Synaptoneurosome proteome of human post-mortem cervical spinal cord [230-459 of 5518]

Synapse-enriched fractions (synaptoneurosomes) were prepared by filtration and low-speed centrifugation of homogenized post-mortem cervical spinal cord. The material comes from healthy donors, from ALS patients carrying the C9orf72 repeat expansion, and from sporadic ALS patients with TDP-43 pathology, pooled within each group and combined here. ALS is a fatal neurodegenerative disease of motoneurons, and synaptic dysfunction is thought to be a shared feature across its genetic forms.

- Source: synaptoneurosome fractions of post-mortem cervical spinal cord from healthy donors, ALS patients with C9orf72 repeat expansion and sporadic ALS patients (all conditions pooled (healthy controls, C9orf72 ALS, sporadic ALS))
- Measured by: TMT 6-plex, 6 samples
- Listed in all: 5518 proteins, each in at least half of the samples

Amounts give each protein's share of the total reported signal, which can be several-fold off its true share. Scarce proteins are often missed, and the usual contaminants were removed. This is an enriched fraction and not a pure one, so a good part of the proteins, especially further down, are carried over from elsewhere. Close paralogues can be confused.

| rank | symbol | protein | abundance (%) |
| --- | --- | --- | --- |
| 230 | CCT2 | T-complex protein 1 subunit beta | 0.06 |
| 231 | SEPTIN4 | Septin-4 | 0.06 |
| 232 | DCTN1 | Dynactin subunit 1 | 0.06 |
| 233 | CNTNAP1 | Contactin-associated protein 1 | 0.06 |
| 234 | DNM1 | Dynamin-1 | 0.06 |
| 235 | FH | Fumarate hydratase, mitochondrial | 0.06 |
| 236 | OPA1 | Dynamin-like GTPase OPA1, mitochondrial | 0.059 |
| 237 | CKAP5 | Cytoskeleton-associated protein 5 | 0.059 |
| 238 | PHYHIPL | Phytanoyl-CoA hydroxylase-interacting protein-like | 0.059 |
| 239 | LRP1 | Prolow-density lipoprotein receptor-related protein 1 | 0.059 |
| 240 | CCT5 | T-complex protein 1 subunit epsilon | 0.059 |
| 241 | PFKL | ATP-dependent 6-phosphofructokinase, liver type | 0.059 |
| 242 | SEPTIN2 | Septin-2 | 0.059 |
| 243 | RAC1 | Ras-related C3 botulinum toxin substrate 1 | 0.058 |
| 244 | RPS27A/UBA52/UBB/… | Ubiquitin-ribosomal protein eS31 fusion protein | 0.058 |
| 245 | CCT3 | T-complex protein 1 subunit gamma | 0.058 |
| 246 | ATP6V1B2 | V-type proton ATPase subunit B, brain isoform | 0.058 |
| 247 | SUCLG1 | Succinate--CoA ligase [ADP/GDP-forming] subunit alpha, mitochondrial | 0.057 |
| 248 | S100B | Protein S100-B | 0.057 |
| 249 | PPIB | Peptidyl-prolyl cis-trans isomerase B | 0.057 |
| 250 | ANLN | Anillin | 0.057 |
| 251 | CCT8 | T-complex protein 1 subunit theta | 0.057 |
| 252 | NCAM2 | Neural cell adhesion molecule 2 | 0.057 |
| 253 | SLC25A12 | Electrogenic aspartate/glutamate antiporter SLC25A12, mitochondrial | 0.057 |
| 254 | HADHB | Trifunctional enzyme subunit beta, mitochondrial | 0.056 |
| 255 | C3 | Complement C3 | 0.056 |
| 256 | AP2M1 | AP-2 complex subunit mu | 0.056 |
| 257 | IDH3A | Isocitrate dehydrogenase [NAD] subunit alpha, mitochondrial | 0.055 |
| 258 | ALDH9A1 | 4-trimethylaminobutyraldehyde dehydrogenase | 0.055 |
| 259 | RTN1 | Reticulon-1 | 0.054 |
| 260 | SELENBP1 | Methanethiol oxidase | 0.054 |
| 261 | HSPE1 | 10 kDa heat shock protein, mitochondrial | 0.054 |
| 262 | UQCRFS1/UQCRFS1P1 | Cytochrome b-c1 complex subunit Rieske, mitochondrial | 0.053 |
| 263 | DPYSL5 | Dihydropyrimidinase-related protein 5 | 0.053 |
| 264 | EPB41L1 | Band 4.1-like protein 1 | 0.053 |
| 265 | CYB5R3 | NADH-cytochrome b5 reductase 3 | 0.053 |
| 266 | BSG | Basigin | 0.053 |
| 267 | LAP3 | Cytosol aminopeptidase | 0.052 |
| 268 | ASAH1 | Acid ceramidase | 0.052 |
| 269 | C4B | Complement C4-B | 0.052 |
| 270 | OLA1 | Obg-like ATPase 1 | 0.051 |
| 271 | EHD1 | EH domain-containing protein 1 | 0.051 |
| 272 | PCMT1 | Protein-L-isoaspartate(D-aspartate) O-methyltransferase | 0.051 |
| 273 | GNAI2 | Guanine nucleotide-binding protein G(i) subunit alpha-2 | 0.051 |
| 274 | NDUFS1 | NADH-ubiquinone oxidoreductase 75 kDa subunit, mitochondrial | 0.05 |
| 275 | SLC25A4 | ADP/ATP translocase 1 | 0.05 |
| 276 | MAP4 | Microtubule-associated protein 4 | 0.05 |
| 277 | CTSD | Cathepsin D | 0.05 |
| 278 | AKR1C3 | Aldo-keto reductase family 1 member C3 | 0.05 |
| 279 | ALDH1L1 | Cytosolic 10-formyltetrahydrofolate dehydrogenase | 0.05 |
| 280 | TPI1 | Triosephosphate isomerase | 0.05 |
| 281 | TLN2 | Talin-2 | 0.05 |
| 282 | IGSF8 | Immunoglobulin superfamily member 8 | 0.05 |
| 283 | CTNNA3 | Catenin alpha-3 | 0.05 |
| 284 | GSTM2 | Glutathione S-transferase Mu 2 | 0.049 |
| 285 | GATD3 | Glutamine amidotransferase-like class 1 domain-containing protein 3, mitochondrial | 0.049 |
| 286 | ATP5PD | ATP synthase peripheral stalk subunit d, mitochondrial | 0.049 |
| 287 | HSD17B12 | Very-long-chain 3-oxoacyl-CoA reductase | 0.049 |
| 288 | ST13/ST13P5/ST13P4 | Hsc70-interacting protein | 0.049 |
| 289 | ACTN1 | Alpha-actinin-1 | 0.049 |
| 290 | SPTBN2 | Spectrin beta chain, non-erythrocytic 2 | 0.049 |
| 291 | GNB1 | Guanine nucleotide-binding protein G(I)/G(S)/G(T) subunit beta-1 | 0.049 |
| 292 | AKAP12 | A-kinase anchor protein 12 | 0.049 |
| 293 | KIF5B | Kinesin-1 heavy chain | 0.048 |
| 294 | SYN1 | Synapsin-1 | 0.048 |
| 295 | APOA1 | Apolipoprotein A-I | 0.048 |
| 296 | CRMP1 | Dihydropyrimidinase-related protein 1 | 0.048 |
| 297 | TPM1 | Tropomyosin alpha-1 chain | 0.048 |
| 298 | PLS3 | Plastin-3 | 0.048 |
| 299 | ABAT | 4-aminobutyrate aminotransferase, mitochondrial | 0.047 |
| 300 | BCAP31 | B-cell receptor-associated protein 31 | 0.047 |
| 301 | MDH1 | Malate dehydrogenase, cytoplasmic | 0.047 |
| 302 | DAAM2 | Disheveled-associated activator of morphogenesis 2 | 0.047 |
| 303 | SNAP25 | Synaptosomal-associated protein 25 | 0.047 |
| 304 | APOD | Apolipoprotein D | 0.047 |
| 305 | SERPINA1 | Alpha-1-antitrypsin | 0.047 |
| 306 | UTRN | Utrophin | 0.047 |
| 307 | MTHFD1 | C-1-tetrahydrofolate synthase, cytoplasmic | 0.047 |
| 308 | GPD2 | Glycerol-3-phosphate dehydrogenase, mitochondrial | 0.047 |
| 309 | ATP5F1C | ATP synthase F(1) complex subunit gamma, mitochondrial | 0.047 |
| 310 | PGD | 6-phosphogluconate dehydrogenase, decarboxylating | 0.046 |
| 311 | IDH3G | Isocitrate dehydrogenase [NAD] subunit gamma, mitochondrial | 0.046 |
| 312 | PGM1 | Phosphoglucomutase-1 | 0.046 |
| 313 | SORD | Sorbitol dehydrogenase | 0.046 |
| 314 | CCT4 | T-complex protein 1 subunit delta | 0.046 |
| 315 | KIF21A | Kinesin-like protein KIF21A | 0.046 |
| 316 | COMT | Catechol O-methyltransferase | 0.046 |
| 317 | CAMK2G | Calcium/calmodulin-dependent protein kinase type II subunit gamma | 0.045 |
| 318 | ETFB | Electron transfer flavoprotein subunit beta | 0.045 |
| 319 | ACAT1 | Acetyl-CoA acetyltransferase, mitochondrial | 0.045 |
| 320 | ARHGDIA | Rho GDP-dissociation inhibitor 1 | 0.045 |
| 321 | GLTP | Glycolipid transfer protein | 0.045 |
| 322 | MAPT | Microtubule-associated protein tau | 0.045 |
| 323 | SRCIN1 | SRC kinase signaling inhibitor 1 | 0.045 |
| 324 | MYO18A | Unconventional myosin-XVIIIa | 0.045 |
| 325 | ANKFY1 | Rabankyrin-5 | 0.045 |
| 326 | ESD | S-formylglutathione hydrolase | 0.044 |
| 327 | RPS3 | Small ribosomal subunit protein uS3 | 0.044 |
| 328 | NAPB | Beta-soluble NSF attachment protein | 0.044 |
| 329 | MAPRE2 | Microtubule-associated protein RP/EB family member 2 | 0.044 |
| 330 | BCAS1 | Breast carcinoma-amplified sequence 1 | 0.044 |
| 331 | SOD1 | Superoxide dismutase [Cu-Zn] | 0.044 |
| 332 | CLIP2 | CAP-Gly domain-containing linker protein 2 | 0.044 |
| 333 | SACM1L | Phosphatidylinositol-3-phosphatase SAC1 | 0.044 |
| 334 | PBXIP1 | Pre-B-cell leukemia transcription factor-interacting protein 1 | 0.043 |
| 335 | SAMM50 | Sorting and assembly machinery component 50 homolog | 0.043 |
| 336 | DNAJA2 | DnaJ homolog subfamily A member 2 | 0.043 |
| 337 | ACTR1A | Alpha-centractin | 0.043 |
| 338 | TECR | Very-long-chain enoyl-CoA reductase | 0.043 |
| 339 | VCL | Vinculin | 0.043 |
| 340 | SLC12A2 | Solute carrier family 12 member 2 | 0.043 |
| 341 | PHB2 | Prohibitin-2 | 0.043 |
| 342 | ARPC2 | Actin-related protein 2/3 complex subunit 2 | 0.043 |
| 343 | ALDH4A1 | Delta-1-pyrroline-5-carboxylate dehydrogenase, mitochondrial | 0.042 |
| 344 | DYNLL1 | Dynein light chain 1, cytoplasmic | 0.042 |
| 345 | PFN1 | Profilin-1 | 0.042 |
| 346 | AFG3L2 | Mitochondrial inner membrane m-AAA protease component AFG3L2 | 0.042 |
| 347 | CYFIP1 | Cytoplasmic FMR1-interacting protein 1 | 0.042 |
| 348 | GRHPR | Glyoxylate reductase/hydroxypyruvate reductase | 0.042 |
| 349 | A2M | Alpha-2-macroglobulin | 0.042 |
| 350 | EPHX1 | Epoxide hydrolase 1 | 0.042 |
| 351 | PTPRZ1 | Receptor-type tyrosine-protein phosphatase zeta | 0.042 |
| 352 | NAPG | Gamma-soluble NSF attachment protein | 0.042 |
| 353 | SLC44A1 | Choline transporter-like protein 1 | 0.042 |
| 354 | RAB11B/RAB11A | Ras-related protein Rab-11B | 0.042 |
| 355 | PSMD11 | 26S proteasome non-ATPase regulatory subunit 11 | 0.042 |
| 356 | QDPR | Dihydropteridine reductase | 0.041 |
| 357 | CA1 | Carbonic anhydrase 1 | 0.041 |
| 358 | MYO6 | Unconventional myosin-VI | 0.041 |
| 359 | CAPN5 | Calpain-5 | 0.041 |
| 360 | TYRO3 | Tyrosine-protein kinase receptor TYRO3 | 0.041 |
| 361 | NQO1 | NAD(P)H dehydrogenase [quinone] 1 | 0.041 |
| 362 | XPO1 | Exportin-1 | 0.041 |
| 363 | GPX4 | Phospholipid hydroperoxide glutathione peroxidase GPX4 | 0.041 |
| 364 | PPA1 | Inorganic pyrophosphatase | 0.041 |
| 365 | HYOU1 | Hypoxia up-regulated protein 1 | 0.041 |
| 366 | YARS1 | Tyrosine--tRNA ligase, cytoplasmic | 0.04 |
| 367 | SLC25A3 | Solute carrier family 25 member 3 | 0.04 |
| 368 | USP5 | Ubiquitin carboxyl-terminal hydrolase 5 | 0.04 |
| 369 | CDC42 | Cell division control protein 42 homolog | 0.04 |
| 370 | ALDH5A1 | Succinate-semialdehyde dehydrogenase, mitochondrial | 0.04 |
| 371 | CKMT1A | Creatine kinase U-type, mitochondrial | 0.04 |
| 372 | UBE2N/UBE2NL | Ubiquitin-conjugating enzyme E2 N | 0.039 |
| 373 | P4HB | Protein disulfide-isomerase | 0.039 |
| 374 | VPS13C | Intermembrane lipid transfer protein VPS13C | 0.039 |
| 375 | SLC44A2 | Choline transporter-like protein 2 | 0.039 |
| 376 | ADD2 | Beta-adducin | 0.039 |
| 377 | PALM | Paralemmin-1 | 0.039 |
| 378 | PLCD3 | 1-phosphatidylinositol 4,5-bisphosphate phosphodiesterase delta-3 | 0.039 |
| 379 | NAMPT | Nicotinamide phosphoribosyltransferase | 0.039 |
| 380 | RAN | GTP-binding nuclear protein Ran | 0.039 |
| 381 | PDHA1 | Pyruvate dehydrogenase E1 component subunit alpha, somatic form, mitochondrial | 0.039 |
| 382 | EEF1G | Elongation factor 1-gamma | 0.038 |
| 383 | CHMP4B | Charged multivesicular body protein 4b | 0.038 |
| 384 | FLOT1 | Flotillin-1 | 0.038 |
| 385 | GNA13 | Guanine nucleotide-binding protein subunit alpha-13 | 0.038 |
| 386 | PRX | Periaxin | 0.038 |
| 387 | PDCD6IP | Programmed cell death 6-interacting protein | 0.038 |
| 388 | PPP2R1A | Serine/threonine-protein phosphatase 2A 65 kDa regulatory subunit A alpha isoform | 0.038 |
| 389 | NIPSNAP2 | Protein NipSnap homolog 2 | 0.038 |
| 390 | ENDOD1 | Endonuclease domain-containing 1 protein | 0.037 |
| 391 | AK1 | Adenylate kinase isoenzyme 1 | 0.037 |
| 392 | H4C1 | Histone H4 | 0.037 |
| 393 | NHERF1 | Na(+)/H(+) exchange regulatory cofactor NHE-RF1 | 0.037 |
| 394 | CPNE3 | Copine-3 | 0.037 |
| 395 | OXCT1 | Succinyl-CoA:3-ketoacid coenzyme A transferase 1, mitochondrial | 0.037 |
| 396 | STAT1 | Signal transducer and activator of transcription 1-alpha/beta | 0.037 |
| 397 | AQP1 | Aquaporin-1 | 0.037 |
| 398 | KIF5C | Kinesin heavy chain isoform 5C | 0.037 |
| 399 | ITPR2 | Inositol 1,4,5-trisphosphate-gated calcium channel ITPR2 | 0.037 |
| 400 | SEPTIN11 | Septin-11 | 0.037 |
| 401 | CAPN2 | Calpain-2 catalytic subunit | 0.037 |
| 402 | RPL4 | Large ribosomal subunit protein uL4 | 0.037 |
| 403 | HSPA4 | Heat shock 70 kDa protein 4 | 0.037 |
| 404 | ETFA | Electron transfer flavoprotein subunit alpha, mitochondrial | 0.037 |
| 405 | ATP6V1E1 | V-type proton ATPase subunit E 1 | 0.037 |
| 406 | CADPS | Calcium-dependent secretion activator 1 | 0.037 |
| 407 | LONP1 | Lon protease homolog, mitochondrial | 0.036 |
| 408 | PLEKHB1 | Pleckstrin homology domain-containing family B member 1 | 0.036 |
| 409 | PAICS | Bifunctional phosphoribosylaminoimidazole carboxylase/phosphoribosylaminoimidazole succinocarboxamide synthetase | 0.036 |
| 410 | TPPP3 | Tubulin polymerization-promoting protein family member 3 | 0.036 |
| 411 | NAPA | Alpha-soluble NSF attachment protein | 0.036 |
| 412 | ERLIN2 | Erlin-2 | 0.036 |
| 413 | ANK3 | Ankyrin-3 | 0.036 |
| 414 | NDUFA10 | NADH dehydrogenase [ubiquinone] 1 alpha subcomplex subunit 10, mitochondrial | 0.036 |
| 415 | SBDS | Ribosome maturation protein SBDS | 0.036 |
| 416 | DSTN | Destrin | 0.036 |
| 417 | HMGB1/HMGB1P1 | High mobility group protein B1 | 0.036 |
| 418 | KPNB1 | Importin subunit beta-1 | 0.035 |
| 419 | MVP | Major vault protein | 0.035 |
| 420 | PTPA | Serine/threonine-protein phosphatase 2A activator | 0.035 |
| 421 | CPNE6 | Copine-6 | 0.035 |
| 422 | SIRPA/SIRPB1 | Tyrosine-protein phosphatase non-receptor type substrate 1 | 0.035 |
| 423 | CHCHD3 | MICOS complex subunit MIC19 | 0.035 |
| 424 | SLC25A1 | Tricarboxylate transport protein, mitochondrial | 0.035 |
| 425 | PDIA4 | Protein disulfide-isomerase A4 | 0.035 |
| 426 | TCP1 | T-complex protein 1 subunit alpha | 0.035 |
| 427 | LTA4H | Leukotriene A-4 hydrolase | 0.035 |
| 428 | SLC3A2 | Amino acid transporter heavy chain SLC3A2 | 0.035 |
| 429 | SLC4A1 | Band 3 anion transport protein | 0.035 |
| 430 | DDX1 | ATP-dependent RNA helicase DDX1 | 0.035 |
| 431 | RAB2A | Ras-related protein Rab-2A | 0.035 |
| 432 | GLOD4 | Glyoxalase domain-containing protein 4 | 0.035 |
| 433 | PDHB | Pyruvate dehydrogenase E1 component subunit beta, mitochondrial | 0.035 |
| 434 | LETM1 | Mitochondrial proton/calcium exchanger protein | 0.035 |
| 435 | AK3 | GTP:AMP phosphotransferase AK3, mitochondrial | 0.035 |
| 436 | ATP2B2 | Plasma membrane calcium-transporting ATPase 2 | 0.035 |
| 437 | DBI | Acyl-CoA-binding protein | 0.035 |
| 438 | ATL1 | Atlastin-1 | 0.034 |
| 439 | DYNC1I2 | Cytoplasmic dynein 1 intermediate chain 2 | 0.034 |
| 440 | CADM3 | Cell adhesion molecule 3 | 0.034 |
| 441 | PAFAH1B1 | Platelet-activating factor acetylhydrolase IB subunit beta | 0.034 |
| 442 | SPTB | Spectrin beta chain, erythrocytic | 0.034 |
| 443 | RAB3GAP2 | Rab3 GTPase-activating protein non-catalytic subunit | 0.034 |
| 444 | DARS1 | Aspartate--tRNA ligase, cytoplasmic | 0.034 |
| 445 | SRI | Sorcin | 0.034 |
| 446 | SYT2 | Synaptotagmin-2 | 0.034 |
| 447 | EEA1 | Early endosome antigen 1 | 0.034 |
| 448 | TOMM70 | Mitochondrial import receptor subunit TOM70 | 0.034 |
| 449 | PRKAR1A | cAMP-dependent protein kinase type I-alpha regulatory subunit | 0.034 |
| 450 | ATP5PB | ATP synthase peripheral stalk subunit b, mitochondrial | 0.034 |
| 451 | PREP | Prolyl endopeptidase | 0.034 |
| 452 | NTM | Neurotrimin | 0.034 |
| 453 | SNX6 | Sorting nexin-6 | 0.034 |
| 454 | SLC12A5 | Solute carrier family 12 member 5 | 0.034 |
| 455 | SYN2 | Synapsin-2 | 0.034 |
| 456 | RAB7A | Ras-related protein Rab-7a | 0.034 |
| 457 | RALA | Ras-related protein Ral-A | 0.034 |
| 458 | TRIM2 | Tripartite motif-containing protein 2 | 0.034 |
| 459 | GNG12 | Guanine nucleotide-binding protein G(I)/G(S)/G(O) subunit gamma-12 | 0.033 |